== Sus scrofa MCU Calcium uniporter protein ==

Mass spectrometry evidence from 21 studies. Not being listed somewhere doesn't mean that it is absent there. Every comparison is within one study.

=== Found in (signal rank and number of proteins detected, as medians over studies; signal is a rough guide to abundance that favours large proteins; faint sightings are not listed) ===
- stomach fundus  #130 of 2400 (1 study)
- anterior pituitary cells  #340 of 6400 (1 study)
- longissimus dorsi muscle  #490 of 5100 (1 study)
- IPEC-J2 cells (Sus scrofa with Salmonella enterica)  #390 of 2100 (1 study)
- IPEC-J2 cells  #430 of 2000 (1 study)
- pancreatic ductal organoids  #930 of 8300 (1 study)
- oocytes  #470 of 1700 (1 study)
- cecum  #690 of 3500 (1 study)
- sperm  #580 of 1700 (1 study)
- sperm  #640 of 1300 (1 study)
- ileum  #1100 of 3300 (1 study)
- skeletal muscle  #820 of 1900 (2 studies, 460 to 1200)
- distal colon  #1100 of 3200 (1 study)
- liver  #1500 of 5600 (1 study)
- proximal colon  #1400 of 3500 (1 study)
- cerebral cortex  #1700 of 4600 (1 study)
- pancreas  #2100 of 6500 (2 studies, 1900 to 2300)
- stomach pylorus  #1400 of 3000 (1 study)
- caudate nucleus  #1900 of 5100 (1 study)
- lung  #2100 of 6100 (1 study)
- lung  #1900 of 4600 (1 study)
- duodenum  #1600 of 3500 (1 study)
- jejunum  #1700 of 3500 (1 study)
- granulosa cells  #2000 of 3700 (2 studies, 1100 to 3000)
- kidney  #2000 of 3300 (1 study)
- endometrium  #2600 of 5100 (1 study)
- left atrium  #2900 of 5200 (1 study)
- right ventricle  #3400 of 5000 (1 study)

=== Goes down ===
- longissimus dorsi muscle of small-body Lijiang pigs; 6 months vs 0 months old, small-body Lijiang pigs: 2x (n=3)